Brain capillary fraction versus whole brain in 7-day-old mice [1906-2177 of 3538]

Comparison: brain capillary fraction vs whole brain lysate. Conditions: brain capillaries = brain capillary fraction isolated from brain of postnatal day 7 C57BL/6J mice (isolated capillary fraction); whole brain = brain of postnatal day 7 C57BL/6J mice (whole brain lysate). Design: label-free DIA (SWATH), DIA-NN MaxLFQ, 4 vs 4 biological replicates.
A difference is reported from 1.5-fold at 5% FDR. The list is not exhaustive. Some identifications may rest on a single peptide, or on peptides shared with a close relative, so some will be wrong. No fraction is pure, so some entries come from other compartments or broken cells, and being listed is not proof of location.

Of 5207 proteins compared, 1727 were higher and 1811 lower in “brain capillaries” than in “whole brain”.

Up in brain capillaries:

| gene name | accession | protein | fold change | q |
| --- | --- | --- | --- | --- |
| Hmcn1 | D3YXG0 | Hemicentin-1 | 2.6x | 0.0002 |
| Ddx56 | Q9D0R4 | Probable ATP-dependent RNA helicase DDX56 | 2.6x | 7e-05 |
| Alg5 | Q9DB25 | Dolichyl-phosphate beta-glucosyltransferase | 2.6x | 6e-05 |
| Thoc3 | Q8VE80 | THO complex subunit 3 | 2.6x | 9e-07 |
| Ddx52 | Q8K301 | Probable ATP-dependent RNA helicase DDX52 | 2.6x | 0.02 |
| Terf2 | O35144 | Telomeric repeat-binding factor 2 | 2.6x | 0.002 |
| Ilvbl | Q8BU33 | 2-hydroxyacyl-CoA lyase 2 | 2.6x | 3e-06 |
| P4ha1 | Q60715 | Prolyl 4-hydroxylase subunit alpha-1 | 2.6x | 2e-05 |
| Ehmt2 | Q9Z148 | Histone-lysine N-methyltransferase EHMT2 | 2.6x | 0.0004 |
| Sf3b1 | Q99NB9 | Splicing factor 3B subunit 1 | 2.6x | 4e-08 |
| Chd2 | E9PZM4 | Chromodomain-helicase-DNA-binding protein 2 | 2.6x | 0.0001 |
| Atp11a/Atp11c | P98197 | Phospholipid-transporting ATPase IH | 2.6x | 4e-05 |
| Wdr36 | Q3TAQ9 | WD repeat domain 36 | 2.6x | 1e-05 |
| Ubap2l | Q80X50 | Ubiquitin-associated protein 2-like | 2.6x | 4e-05 |
| Thoc6 | Q5U4D9 | THO complex subunit 6 homolog | 2.6x | 1e-06 |
| Dab2 | P98078 | Disabled homolog 2 | 2.6x | 0.0002 |
| Nhlrc3 | Q8CCH2 | NHL repeat-containing protein 3 | 2.6x | 0.0005 |
| Slc35b1 | P97858 | Solute carrier family 35 member B1 | 2.6x | 5e-05 |
| Mta2 | Q9R190 | Metastasis-associated protein MTA2 | 2.6x | 3e-06 |
| Retsat | Q64FW2 | All-trans-retinol 13,14-reductase | 2.6x | 0.01 |
| Pcca | Q91ZA3 | Propionyl-CoA carboxylase alpha chain, mitochondrial | 2.6x | 7e-07 |
| Srrm1 | Q52KI8 | Serine/arginine repetitive matrix protein 1 | 2.6x | 1e-05 |
| Mgat2 | Q921V5 | Alpha-1,6-mannosyl-glycoprotein 2-beta-N-acetylglucosaminyltransferase | 2.6x | 2e-05 |
| Bcl2 | P10417 | Apoptosis regulator Bcl-2 | 2.6x | 0.0002 |
| Pdlim5 | Q8CI51 | PDZ and LIM domain protein 5 | 2.6x | 4e-05 |
| Polr2b | Q8CFI7 | DNA-directed RNA polymerase II subunit RPB2 | 2.6x | 3e-07 |
| Tmed7 | D3YZZ5 | Transmembrane p24-trafficking protein 7 | 2.6x | 1e-07 |
| Dag1 | Q62165 | Dystroglycan 1 | 2.6x | 3e-07 |
| Coch | Q62507 | Cochlin | 2.6x | 0.0003 |
| Ssrp1 | Q08943 | FACT complex subunit SSRP1 | 2.6x | 1e-07 |
| Npr1 | P18293 | Atrial natriuretic peptide receptor 1 | 2.6x | 0.002 |
| Pds5b | Q4VA53 | Sister chromatid cohesion protein PDS5 homolog B | 2.6x | 3e-05 |
| Mfge8 | P21956 | Lactadherin | 2.6x | 9e-06 |
| Emg1 | O35130 | Ribosomal RNA small subunit methyltransferase NEP1 | 2.6x | 1e-05 |
| Aaas | P58742 | Aladin | 2.6x | 2e-06 |
| Chd4 | Q6PDQ2 | Chromodomain-helicase-DNA-binding protein 4 | 2.6x | 5e-06 |
| Lpar1 | P61793 | Lysophosphatidic acid receptor 1 | 2.6x | 0.0006 |
| Smc1a | Q9CU62 | Structural maintenance of chromosomes protein 1A | 2.6x | 1e-05 |
| Nomo1 | Q6GQT9 | BOS complex subunit NOMO1 | 2.6x | 1e-07 |
| Hp1bp3 | Q3TEA8 | Heterochromatin protein 1-binding protein 3 | 2.6x | 1e-07 |
| Cers4 | Q9D6J1 | Ceramide synthase 4 | 2.6x | 0.0009 |
| Tm9sf3 | Q9ET30 | Transmembrane 9 superfamily member 3 | 2.6x | 1e-07 |
| Ddx17/Ddx5 | Q501J6 | Probable ATP-dependent RNA helicase DDX17 | 2.6x | 1e-07 |
| Smpd4 | Q6ZPR5 | Sphingomyelin phosphodiesterase 4 | 2.6x | 5e-06 |
| Snrpa1 | P57784 | U2 small nuclear ribonucleoprotein A' | 2.6x | 2e-07 |
| Lmf1 | Q3U3R4 | Lipase maturation factor 1 | 2.6x | 0.0008 |
| Cpsf2 | O35218 | Cleavage and polyadenylation specificity factor subunit 2 | 2.5x | 0.0002 |
| Sgsh | Q9EQ08 | Heparan N-sulfatase | 2.5x | 9e-05 |
| Cdc73 | Q8JZM7 | Parafibromin | 2.5x | 0.002 |
| Hacd2 | Q9D3B1 | Very-long-chain (3R)-3-hydroxyacyl-CoA dehydratase 2 | 2.5x | 0.0003 |
| Sardh | Q99LB7 | Sarcosine dehydrogenase, mitochondrial | 2.5x | 3e-05 |
| Amt | Q8CFA2 | Aminomethyltransferase, mitochondrial | 2.5x | 2e-05 |
| Slc12a2 | P55012 | Solute carrier family 12 member 2 | 2.5x | 1e-06 |
| Nup133 | Q8R0G9 | Nuclear pore complex protein Nup133 | 2.5x | 2e-05 |
| Aqp4 | P55088 | Aquaporin-4 | 2.5x | 8e-05 |
| Srsf5/Srsf6/Srsf4 | O35326 | Serine/arginine-rich splicing factor 5 | 2.5x | 4e-08 |
| Slc5a6 | Q5U4D8 | Sodium-dependent multivitamin transporter | 2.5x | 0.002 |
| Pbrm1 | Q8BSQ9 | Protein polybromo-1 | 2.5x | 0.0002 |
| Ncln | Q8VCM8 | BOS complex subunit NCLN | 2.5x | 1e-07 |
| Qpctl | Q8BH73 | Glutaminyl-peptide cyclotransferase-like protein | 2.5x | 0.0005 |
| Cenpc | P49452 | Centromere protein C | 2.5x | 0.0009 |
| Son | Q9QX47 | Protein SON | 2.5x | 1e-06 |
| Itih2 | Q61703 | Inter-alpha-trypsin inhibitor heavy chain H2 | 2.5x | 0.0005 |
| Mfap1a/Mfap1b | C0HKD8 | Microfibrillar-associated protein 1A | 2.5x | 2e-06 |
| Cstf3 | Q99LI7 | Cleavage stimulation factor subunit 3 | 2.5x | 6e-05 |
| Itgb7 | P26011 | Integrin beta-7 | 2.5x | 0.0002 |
| Mcm3 | P25206 | DNA replication licensing factor MCM3 | 2.5x | 0.002 |
| Thoc1 | Q8R3N6 | THO complex subunit 1 | 2.5x | 3e-07 |
| Sri | Q6P069 | Sorcin | 2.5x | 1e-07 |
| Nsd1 | O88491 | Histone-lysine N-methyltransferase, H3 lysine-36 specific | 2.5x | 0.0002 |
| Sorbs2 | Q3UTJ2 | Sorbin and SH3 domain-containing protein 2 | 2.5x | 2e-06 |
| Bclaf1 | Q8K019 | Bcl-2-associated transcription factor 1 | 2.5x | 1e-07 |
| Acin1 | Q9JIX8 | Apoptotic chromatin condensation inducer in the nucleus | 2.5x | 1e-07 |
| Ddx23 | D3Z0M9 | RNA helicase | 2.5x | 6e-08 |
| Slc12a4 | Q9JIS8 | Solute carrier family 12 member 4 | 2.5x | 0.0001 |
| Snrnp200 | Q6P4T2 | U5 small nuclear ribonucleoprotein 200 kDa helicase | 2.5x | 6e-08 |
| Ercc3 | P49135 | General transcription and DNA repair factor IIH helicase/translocase subunit XPB | 2.5x | 0.01 |
| Inf2 | Q0GNC1 | Inverted formin-2 | 2.5x | 0.004 |
| Tbl3 | Q8C4J7 | Transducin beta-like protein 3 | 2.5x | 2e-05 |
| Rpf2 | Q9JJ80 | Ribosome production factor 2 homolog | 2.5x | 0.002 |
| Atp1b3 | P97370 | Sodium/potassium-transporting ATPase subunit beta-3 | 2.5x | 2e-07 |
| Slc13a3 | Q91Y63 | Na(+)/dicarboxylate cotransporter 3 | 2.5x | 0.005 |
| Gpr107 | Q8BUV8 | Protein GPR107 | 2.5x | 4e-05 |
| Gpsm2 | Q8VDU0 | G-protein-signaling modulator 2 | 2.5x | 0.0001 |
| Nfyc | P70353 | Nuclear transcription factor Y subunit gamma | 2.5x | 0.008 |
| Mpdu1 | Q9R0Q9 | Mannose-P-dolichol utilization defect 1 protein | 2.5x | 1e-07 |
| Bet1 | O35623 | BET1 homolog | 2.5x | 0.002 |
| Sap18 | O55128 | Histone deacetylase complex subunit SAP18 | 2.5x | 7e-08 |
| Snw1 | Q9CSN1 | SNW domain-containing protein 1 | 2.5x | 4e-06 |
| Vcl | Q64727 | Vinculin | 2.5x | 1e-06 |
| Fbxw9 | F8VPX2 | F-box and WD-40 domain protein 9 | 2.5x | 0.002 |
| Ergic3 | Q9CQE7 | Endoplasmic reticulum-Golgi intermediate compartment protein 3 | 2.5x | 1e-05 |
| Hnrnpul1 | Q8VDM6 | Heterogeneous nuclear ribonucleoprotein U-like protein 1 | 2.5x | 2e-06 |
| Clcc1 | Q99LI2 | Chloride channel CLIC-like protein 1 | 2.5x | 2e-05 |
| Snrnp70 | Q62376 | U1 small nuclear ribonucleoprotein 70 kDa | 2.5x | 2e-07 |
| Ctnnd1 | P30999 | Catenin delta-1 | 2.5x | 4e-07 |
| Rbm39 | Q8VH51 | RNA-binding protein 39 | 2.4x | 1e-07 |
| Ncstn | P57716 | Nicastrin | 2.4x | 3e-07 |
| Snrpd2 | P62317 | Small nuclear ribonucleoprotein Sm D2 | 2.4x | 3e-07 |
| Rbm12b2/Rbm12b1 | Q66JV4 | RNA-binding protein 12B-B | 2.4x | 5e-05 |
| Grn | P28798 | Progranulin | 2.4x | 6e-07 |
| Etfb | Q9DCW4 | Electron transfer flavoprotein subunit beta | 2.4x | 9e-08 |
| Yipf5 | Q9EQQ2 | Protein YIPF5 | 2.4x | 2e-05 |
| Aqp1 | Q02013 | Aquaporin-1 | 2.4x | 0.0002 |
| Stt3b | Q3TDQ1 | Dolichyl-diphosphooligosaccharide--protein glycosyltransferase subunit STT3B | 2.4x | 3e-06 |
| Pdcd6 | P12815 | Programmed cell death protein 6 | 2.4x | 3e-07 |
| Znf580 | Q9DB38 | Zinc finger protein 580 | 2.4x | 0.005 |
| Pnn | O35691 | Pinin | 2.4x | 4e-07 |
| Tm9sf2 | P58021 | Transmembrane 9 superfamily member 2 | 2.4x | 7e-07 |
| Pigh | Q5M9N4 | Phosphatidylinositol N-acetylglucosaminyltransferase subunit H | 2.4x | 0.007 |
| Dpy19l1 | A6X919 | Protein C-mannosyl-transferase DPY19L1 | 2.4x | 3e-05 |
| Rnf121 | Q8R1Z9 | E3 ubiquitin ligase Rnf121 | 2.4x | 0.005 |
| Slmap | Q3URD3 | Sarcolemmal membrane-associated protein | 2.4x | 2e-05 |
| Ifngr1 | P15261 | Interferon gamma receptor 1 | 2.4x | 0.0003 |
| P4hb | P09103 | Protein disulfide-isomerase | 2.4x | 3e-07 |
| Tbr1 | Q64336 | T-box brain protein 1 | 2.4x | 5e-06 |
| Rbm25 | B2RY56 | RNA-binding protein 25 | 2.4x | 2e-07 |
| Pes1 | Q9EQ61 | Pescadillo homolog | 2.4x | 4e-05 |
| Cd81 | P35762 | CD81 antigen | 2.4x | 4e-07 |
| Trip12 | G5E870 | E3 ubiquitin-protein ligase TRIP12 | 2.4x | 2e-05 |
| Eci2 | Q9WUR2 | Enoyl-CoA delta isomerase 2 | 2.4x | 2e-06 |
| Myo1d | Q5SYD0 | Unconventional myosin-Id | 2.4x | 0.003 |
| U2surp | Q6NV83 | U2 snRNP-associated SURP motif-containing protein | 2.4x | 3e-06 |
| Tra2b | P62996 | Transformer-2 protein homolog beta | 2.4x | 9e-08 |
| Tmppe | D3Z286 | Transmembrane protein with metallophosphoesterase domain | 2.4x | 0.002 |
| Acsl1/Acsl5 | P41216 | Long-chain-fatty-acid--CoA ligase 1 | 2.4x | 2e-06 |
| Etfa | Q99LC5 | Electron transfer flavoprotein subunit alpha, mitochondrial | 2.4x | 3e-08 |
| Sf3b2 | Q3UJB0 | Splicing factor 3B subunit 2 | 2.4x | 3e-06 |
| Plrg1 | Q922V4 | Pleiotropic regulator 1 | 2.4x | 4e-06 |
| Tdg | P56581 | G/T mismatch-specific thymine DNA glycosylase | 2.4x | 0.003 |
| Rgs7bp | Q8BQP9 | Regulator of G-protein signaling 7-binding protein | 2.4x | 6e-05 |
| Serinc5 | Q8BHJ6 | Serine incorporator 5 | 2.4x | 0.0006 |
| Cnpy4 | Q8BQ47 | Protein canopy homolog 4 | 2.4x | 0.0002 |
| Fmnl2/Fmnl3 | A2APV2 | Formin-like protein 2 | 2.4x | 8e-06 |
| Smarcd3/Smarcd2 | Q6P9Z1 | SWI/SNF-related matrix-associated actin-dependent regulator of chromatin subfamily D member 3 | 2.4x | 0.0003 |
| Ndc1 | Q8VCB1 | Nucleoporin NDC1 | 2.4x | 0.0003 |

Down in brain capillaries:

| gene | accession | description | fold change | q |
| --- | --- | --- | --- | --- |
| Apex1 | P28352 | DNA repair nuclease/redox regulator APEX1 | 3x | 4e-05 |
| Ankfy1 | Q810B6 | Rabankyrin-5 | 3x | 4e-06 |
| Dync1li1 | Q8R1Q8 | Cytoplasmic dynein 1 light intermediate chain 1 | 3x | 1e-07 |
| Ppm1g | Q61074 | Protein phosphatase 1G | 3x | 7e-05 |
| Pycr3 | Q9DCC4 | Pyrroline-5-carboxylate reductase 3 | 3x | 3e-05 |
| Appl1 | Q8K3H0 | DCC-interacting protein 13-alpha | 3x | 4e-06 |
| Tsc22d1 | P62500 | TSC22 domain family protein 1 | 3x | 7e-06 |
| Camk2d | Q6PHZ2 | Calcium/calmodulin-dependent protein kinase type II subunit delta | 3x | 7e-07 |
| Txnrd1 | Q9JMH6 | Thioredoxin reductase 1, cytoplasmic | 3x | 8e-07 |
| Txnl1 | Q8CDN6 | Thioredoxin-like protein 1 | 3x | 2e-08 |
| Psmd2 | Q8VDM4 | 26S proteasome non-ATPase regulatory subunit 2 | 3x | 3e-07 |
| Pfdn1 | Q9CWM4 | Prefoldin subunit 1 | 3x | 0.002 |
| Dnm3 | Q8BZ98 | Dynamin-3 | 3x | 2e-06 |
| Dynlt1 | P51807 | Dynein light chain Tctex-type 1 | 3x | 3e-05 |
| Ddx39a/Ddx39b | Q8VDW0 | ATP-dependent RNA helicase DDX39A | 3x | 2e-07 |
| Syt5 | Q9R0N5 | Synaptotagmin-5 | 3x | 0.003 |
| Scn2b | Q56A07 | Sodium channel regulatory subunit beta-2 | 3x | 0.001 |
| Wasf1 | Q8R5H6 | Actin-binding protein WASF1 | 3x | 1e-06 |
| Hdhd2 | Q3UGR5 | Haloacid dehalogenase-like hydrolase domain-containing protein 2 | 3x | 1e-05 |
| Nap1l4 | Q78ZA7 | Nucleosome assembly protein 1-like 4 | 3x | 1e-06 |
| Gatd1 | Q8BFQ8 | Glutamine amidotransferase-like class 1 domain-containing protein 1 | 3x | 2e-05 |
| Abraxas2 | Q3TCJ1 | BRISC complex subunit Abraxas 2 | 3x | 5e-05 |
| Lancl1 | O89112 | Glutathione S-transferase LANCL1 | 3x | 0.0008 |
| Trim67 | Q505D9 | Tripartite motif-containing protein 67 | 3x | 0.0003 |
| Cul5 | Q9D5V5 | Cullin-5 | 3x | 2e-05 |
| Rab2a/Rab2b | P53994 | Ras-related protein Rab-2A | 3x | 4e-08 |
| Vps4b/Vps4a | P46467 | Vacuolar protein sorting-associated protein 4B | 3x | 0.002 |
| Ephb2/Epha7 | P54763 | Ephrin type-B receptor 2 | 3x | 9e-05 |
| Prmt1 | Q9JIF0 | Protein arginine N-methyltransferase 1 | 3x | 3e-08 |
| Map1a | Q9QYR6 | Microtubule-associated protein 1A | 3x | 3e-07 |
| Ap2b1 | Q9DBG3 | AP-2 complex subunit beta | 3x | 3e-07 |
| Pitpnb | P53811 | Phosphatidylinositol transfer protein beta isoform | 3x | 8e-06 |
| Prkag2 | Q91WG5 | 5'-AMP-activated protein kinase subunit gamma-2 | 3x | 4e-05 |
| Gan | Q8CA72 | Gigaxonin | 2.9x | 0.003 |
| Edil3 | O35474 | EGF-like repeat and discoidin I-like domain-containing protein 3 | 2.9x | 0.0001 |
| Psmb6 | Q60692 | Proteasome subunit beta type-6 | 2.9x | 2e-07 |
| Akr1b10 | G5E895 | Aldo-keto reductase family 1, member B10 (aldose reductase) | 2.9x | 0.009 |
| Psma4 | Q9R1P0 | Proteasome subunit alpha type-4 | 2.9x | 5e-08 |
| Ybx1 | P62960 | Y-box-binding protein 1 | 2.9x | 3e-06 |
| Rab17 | P35292 | Ras-related protein Rab-17 | 2.9x | 5e-05 |
| Rab4b | Q91ZR1 | Ras-related protein Rab-4B | 2.9x | 5e-05 |
| Napg | Q9CWZ7 | Gamma-soluble NSF attachment protein | 2.9x | 1e-07 |
| Psmb1 | O09061 | Proteasome subunit beta type-1 | 2.9x | 7e-08 |
| Gcat | O88986 | 2-amino-3-ketobutyrate coenzyme A ligase, mitochondrial | 2.9x | 0.02 |
| Blmh | Q8R016 | Bleomycin hydrolase | 2.9x | 2e-05 |
| Mical3 | Q8CJ19 | [F-actin]-monooxygenase MICAL3 | 2.9x | 0.0006 |
| Atp6v0a2/Atp6v0a1 | P15920 | V-type proton ATPase 116 kDa subunit a 2 | 2.9x | 3e-06 |
| Actr1a/Actr1b | P61164 | Alpha-centractin | 2.9x | 1e-08 |
| Psmd12 | Q9D8W5 | 26S proteasome non-ATPase regulatory subunit 12 | 2.9x | 3e-07 |
| Cops6 | O88545 | COP9 signalosome complex subunit 6 | 2.9x | 4e-06 |
| Psmb7 | P70195 | Proteasome subunit beta type-7 | 2.9x | 4e-07 |
| Hspa8 | P63017 | Heat shock cognate 71 kDa protein | 2.9x | 1e-08 |
| Ap2s1 | P62743 | AP-2 complex subunit sigma | 2.9x | 3e-07 |
| Myg1 | Q9JK81 | MYG1 exonuclease | 2.9x | 0.006 |
| Ndrg3 | Q9QYF9 | Protein NDRG3 | 2.9x | 9e-08 |
| Prxl2b | Q9DB60 | Prostamide/prostaglandin F synthase | 2.9x | 2e-05 |
| Psmc2 | P46471 | 26S proteasome regulatory subunit 7 | 2.9x | 1e-07 |
| Ric8a | Q3TIR3 | Chaperone Ric-8A | 2.9x | 3e-05 |
| Ppm1h | Q3UYC0 | Protein phosphatase 1H | 2.9x | 1e-05 |
| Psmc1 | P62192 | 26S proteasome regulatory subunit 4 | 2.8x | 3e-07 |
| Ap1b1/Ap2b1 | O35643 | AP-1 complex subunit beta-1 | 2.8x | 3e-08 |
| Tnpo3 | Q6P2B1 | Transportin-3 | 2.8x | 0.0002 |
| Dlg4/Dlg1/Dlg2 | Q62108 | Disks large homolog 4 | 2.8x | 3e-05 |
| Prkca | P20444 | Protein kinase C alpha type | 2.8x | 8e-05 |
| Zpr1 | Q62384 | Zinc finger protein ZPR1 | 2.8x | 0.001 |
| Ndrg1 | Q62433 | Protein NDRG1 | 2.8x | 3e-06 |
| Clasp1/Clasp2 | Q80TV8 | CLIP-associating protein 1 | 2.8x | 6e-06 |
| Ap2a2 | P17427 | AP-2 complex subunit alpha-2 | 2.8x | 2e-07 |
| Ddx39b | Q9Z1N5 | Spliceosome RNA helicase Ddx39b | 2.8x | 2e-06 |
| Rac1 | P63001 | Ras-related C3 botulinum toxin substrate 1 | 2.8x | 4e-08 |
| Cul1 | Q9WTX6 | Cullin-1 | 2.8x | 9e-05 |
| Ube4b | Q9ES00 | Ubiquitin conjugation factor E4 B | 2.8x | 0.0002 |
| Cops3 | O88543 | COP9 signalosome complex subunit 3 | 2.8x | 0.0003 |
| Stxbp6 | Q8R3T5 | Syntaxin-binding protein 6 | 2.8x | 0.0003 |
| Hnrnpl | Q8R081 | Heterogeneous nuclear ribonucleoprotein L | 2.8x | 4e-07 |
| Abat | P61922 | 4-aminobutyrate aminotransferase, mitochondrial | 2.8x | 0.0001 |
| Rundc3a | O08576 | RUN domain-containing protein 3A | 2.8x | 0.0005 |
| Strn4 | P58404 | Striatin-4 | 2.8x | 3e-06 |
| Psmd11 | Q8BG32 | 26S proteasome non-ATPase regulatory subunit 11 | 2.8x | 3e-06 |
| Mms19 | Q9D071 | MMS19 nucleotide excision repair protein homolog | 2.8x | 0.0005 |
| Kif1b | Q60575 | Kinesin-like protein KIF1B | 2.8x | 0.01 |
| Prr36 | E9PV26 | Proline-rich 36 | 2.8x | 4e-05 |
| Rab33b/Rab33a | O35963 | Ras-related protein Rab-33B | 2.8x | 0.002 |
| Ado | Q6PDY2 | 2-aminoethanethiol dioxygenase | 2.8x | 2e-05 |
| Gnaz/Gna11/Gnaq/… | O70443 | Guanine nucleotide-binding protein G(z) subunit alpha | 2.8x | 4e-08 |
| Cst3 | P21460 | Cystatin-C | 2.8x | 1e-05 |
| Heatr5b | Q8C547 | HEAT repeat-containing protein 5B | 2.8x | 0.002 |
| Rab35 | Q6PHN9 | Ras-related protein Rab-35 | 2.8x | 6e-07 |
| Ppp1r9a | H3BJD6 | Protein phosphatase 1, regulatory subunit 9A | 2.8x | 9e-05 |
| Kctd16/Kctd12 | Q5DTY9 | BTB/POZ domain-containing protein KCTD16 | 2.8x | 9e-06 |
| Dynlrb1 | P62627 | Dynein light chain roadblock-type 1 | 2.8x | 7e-06 |
| Trmt112 | Q9DCG9 | Multifunctional methyltransferase subunit TRM112-like protein | 2.8x | 0.0009 |
| Ntmt1 | Q8R2U4 | N-terminal Xaa-Pro-Lys N-methyltransferase 1 | 2.8x | 0.01 |
| Fsd1 | Q7TPM6 | Fibronectin type III and SPRY domain-containing protein 1 | 2.8x | 8e-07 |
| Tmod2 | Q9JKK7 | Tropomodulin-2 | 2.8x | 9e-08 |
| Tollip | Q9QZ06 | Toll-interacting protein | 2.7x | 5e-06 |
| Pnma8b | G3X9N3 | PNMA family member 8B | 2.7x | 0.005 |
| Psma5 | Q9Z2U1 | Proteasome subunit alpha type-5 | 2.7x | 3e-06 |
| Elavl4 | Q61701 | ELAV-like protein 4 | 2.7x | 9e-05 |
| Ogdhl | E9Q7L0 | Oxoglutarate dehydrogenase (succinyl-transferring) | 2.7x | 0.0001 |
| Hmgb3 | O54879 | High mobility group protein B3 | 2.7x | 8e-06 |
| Psmc4 | P54775 | 26S proteasome regulatory subunit 6B | 2.7x | 1e-05 |
| Psmd14 | O35593 | 26S proteasome non-ATPase regulatory subunit 14 | 2.7x | 4e-07 |
| Pdap1 | Q3UHX2 | 28 kDa heat- and acid-stable phosphoprotein | 2.7x | 2e-06 |
| Lxn | P70202 | Latexin | 2.7x | 7e-07 |
| G6pdx | Q00612 | Glucose-6-phosphate 1-dehydrogenase X | 2.7x | 2e-05 |
| Fam98b | Q80VD1 | Protein FAM98B | 2.7x | 0.0004 |
| Adk | P55264 | Adenosine kinase | 2.7x | 0.0009 |
| Psmd8 | Q9CX56 | 26S proteasome non-ATPase regulatory subunit 8 | 2.7x | 1e-05 |
| Anks1b | Q8BIZ1 | Ankyrin repeat and sterile alpha motif domain-containing protein 1B | 2.7x | 0.002 |
| Vps25 | Q9CQ80 | Vacuolar protein-sorting-associated protein 25 | 2.7x | 2e-06 |
| Plxna2 | P70207 | Plexin-A2 | 2.7x | 1e-06 |
| Denr | Q9CQJ6 | Density-regulated protein | 2.7x | 8e-06 |
| Ptbp2 | Q91Z31 | Polypyrimidine tract-binding protein 2 | 2.7x | 2e-06 |
| Stau2 | Q8CJ67 | Double-stranded RNA-binding protein Staufen homolog 2 | 2.7x | 0.0005 |
| Dnajb14 | Q149L6 | DnaJ homolog subfamily B member 14 | 2.7x | 0.0006 |
| Naa15 | Q80UM3 | N-alpha-acetyltransferase 15, NatA auxiliary subunit | 2.7x | 8e-07 |
| Ube2e3 | P52483 | Ubiquitin-conjugating enzyme E2 E3 | 2.7x | 0.0003 |
| Tm7sf2 | Q71KT5 | Delta(14)-sterol reductase TM7SF2 | 2.7x | 0.01 |
| Kif16b | B1AVY7 | Kinesin-like protein KIF16B | 2.7x | 0.002 |
| Farp1 | F8VPU2 | FERM, ARHGEF and pleckstrin domain-containing protein 1 | 2.7x | 6e-08 |
| Psmb4 | P99026 | Proteasome subunit beta type-4 | 2.7x | 6e-06 |
| Eml2 | Q7TNG5 | Echinoderm microtubule-associated protein-like 2 | 2.7x | 0.001 |
| Ap2a1/Ap2a2 | P17426 | AP-2 complex subunit alpha-1 | 2.7x | 2e-07 |
| Osbpl11/Osbpl10 | Q8CI95 | Oxysterol-binding protein-related protein 11 | 2.7x | 0.0009 |
| Wdr37 | Q8CBE3 | WD repeat-containing protein 37 | 2.7x | 2e-06 |
| Prkcb | P68404 | Protein kinase C beta type | 2.7x | 0.0001 |
| Clcn6 | O35454 | H(+)/Cl(-) exchange transporter 6 | 2.7x | 2e-05 |
| Psmb2 | Q9R1P3 | Proteasome subunit beta type-2 | 2.7x | 1e-06 |
| Psmd7 | P26516 | 26S proteasome non-ATPase regulatory subunit 7 | 2.7x | 6e-07 |
| Wnk2 | Q3UH66 | Serine/threonine-protein kinase WNK2 | 2.6x | 0.0002 |
| Mcts1 | Q9DB27 | Malignant T-cell-amplified sequence 1 | 2.6x | 1e-05 |
| Stx17 | Q9D0I4 | Syntaxin-17 | 2.6x | 0.005 |
| Hras | Q61411 | GTPase HRas | 2.6x | 5e-07 |
| Sdc3 | Q64519 | Syndecan-3 | 2.6x | 0.001 |
| Rbbp9 | O88851 | Serine hydrolase RBBP9 | 2.6x | 0.02 |